Rattus norvegicus Tma16 – Translation machinery-associated protein 16

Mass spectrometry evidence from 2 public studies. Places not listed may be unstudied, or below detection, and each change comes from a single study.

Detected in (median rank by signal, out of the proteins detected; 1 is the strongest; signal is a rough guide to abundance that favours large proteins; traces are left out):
- INS-1E cells: no. 4600 of 10000 (1 study)
- cultured neuronal cells: no. 4300 of 6300 (1 study)

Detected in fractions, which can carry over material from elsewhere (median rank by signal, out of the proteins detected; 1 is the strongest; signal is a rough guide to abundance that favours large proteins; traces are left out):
- INS-1E cells, nucleus: no. 2600 of 9300 (1 study)

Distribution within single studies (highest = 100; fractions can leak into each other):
- fractions of INS-1E cells: nucleus 100, membranes 68, whole 37, cytoplasm 15

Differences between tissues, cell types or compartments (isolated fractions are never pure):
- cytoplasm vs total lysate — Rattus norvegicus INS-1E cells — 3.2x lower (n=3)
- nucleus vs total lysate — Rattus norvegicus INS-1E cells — 2.5x higher (n=3)